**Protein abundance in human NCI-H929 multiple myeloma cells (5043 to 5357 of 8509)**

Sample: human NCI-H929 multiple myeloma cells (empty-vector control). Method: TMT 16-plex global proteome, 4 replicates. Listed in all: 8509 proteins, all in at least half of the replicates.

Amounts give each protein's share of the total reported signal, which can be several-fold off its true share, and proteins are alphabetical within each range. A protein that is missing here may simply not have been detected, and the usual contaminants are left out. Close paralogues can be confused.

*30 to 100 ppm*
ABCA7; ABHD14B; ADA2; ADAT3; AGAP3; AKT1S1; AP3M2; AP5B1; AP5Z1; APOBEC3B; ATF1; ATP5F1E/ATP5F1EP2; ATP6V1G1; B3GAT3; BCAR1; BCL7B; BCORL1; BIRC5; BLOC1S4; BOLA2; BRD9; C7orf25; C8orf33; CABLES1; CAMK1; CAP2; CARMIL2; CBX6; CCDC127; CCNA2.
CCNB2; CCNL1; CDC20; CENPT; CENPU; CEP120; CEP76; CHD6; CHLSN; CHST12; CHSY1; CISD3; CLCN7; COPS7B; COX6C; CPEB3; CSNK1E; CTNNB1; CYB5R4; CYTIP; DAGLB; DCAF5; DCTD; DGKA; DHCR7; DIMT1; DLG5; DNAAF10; DNAAF2; DNAJC16.
DOP1A; DPH6; DPM1; DPP8; DPY30; DSCC1; DUSP3; ECHDC3; EDEM2; EMB; EMC10; EMC2; EMC8; EPB41L4B; EXOSC1; FAM193A; FAM193B; FAM76A; FAM8A1; FBXW11; FDFT1; FEZ2; FIGNL1; FN3KRP; FOXK2; GABARAPL2; GALNS; GAS6; GBP2; GINS2.
GINS3; GMEB1; GMPR; GNB1; GON7; GPBP1L1; GSE1; HAUS1; HDDC2; HDGFL3; HELB; HERPUD1; HEXIM2; HINT3; HPS6; HYPK; IL1RAP; IQCB1; KAT8; KCNQ5; KDM4C; KLHL7; L3MBTL2; LIN37; LIN52; LIPA; LPGAT1; LPIN3; LRRC1; LSM2.
MACC1; MACROD1; MANBA; MAP1LC3B/MAP1LC3B2/MAP1LC3A; MAP3K20; MAPK3; MAX; MBOAT7; MCL1; MCRS1; MCUR1; ME1; MED20; MED29; MED30; MED7; MEN1; METTL15; MFNG; MGST3; MIS12; MLKL; MLLT10; MLLT3; MLXIP; MRNIP; MRPL20; MRPL51; MRPL52; MRPS11.
MRPS25; MT-ND1; MTERF4; MTMR14; MUL1; NAAA; NAV2; NCBP2; NCOA1; NDE1; NDUFA6; NECAP1; NECTIN1; NEDD4; NEDD9; NFIA; NFKBIB; NHERF2; NIP7; NMT2; NOTCH1; NPEPL1; NSMCE4A; NUBPL; NUDT1; NUDT18; NUDT9; OMA1; OTUD6B; P4HTM.
PABIR1; PAG1; PAPSS2; PARP12; PASK; PDK3; PDXP; PEAK1; PECR; PELO; PHC2; PHF12; PHKG2; PIAS4; PIMREG; PIP4K2A; PIP5K1C; PLCD1; PMM1; POM121C; POMK; POT1; PPM1F; PPM1L; PPP3CB; PRKAB1; PRMT9; PSMA2; PSMF1; PSMG3.
PTPN2; PTRH1; QPCTL; R3HCC1; RAB24; RAP2B; RBM23; RCHY1; RCN3; RERE; RFXANK; RMND5A; RNF181; RPF1; RPIA; RPL27; RPP25; RPS6KB1; RPUSD4; RSL24D1; S100A11; SARDH; SCAMP5; SCARB1; SDHC; SDR16C5; SEMA3C; SERGEF; SETBP1; SETMAR.
SGPL1; SH3BP5L; SH3GLB1; SHROOM1; SIPA1L1; SIRT3; SLC20A2; SLC39A6; SMAD2; SNAPIN; SNTB2; SNX12; SP140L; SPHK2; SPIN2B/SPIN2A; SYF2; TANGO6; TANK; TBC1D17; TBC1D24; TCIRG1; TENT4B; TFB1M; TGFBI; THG1L; TIGD2; TIMM8B; TLK2; TMEM65; TOP3A.
TOPORS; TOR2A; TOX2; TRIAP1; TRIM65; TRMT44; TROAP; TSSC4; TTN; TXNIP; UACA; UBE2R2; UBE2S; UBE2T; USF2; USP22; USP42; USP46/USP12; UTP11; VAV3; VKORC1L1; VMA12; VMAC; VPS26A; VRK2; VWA5A; WDR41; WDR55; WDR83; WWP2.
YEATS4; YES1; YIPF1; ZBED4; ZC2HC1A; ZFAND1; ZFYVE19; ZFYVE27; ZMIZ2; ZNF24; ZNF296; ZNF384; ZNF652; ZNF787; ZNHIT2.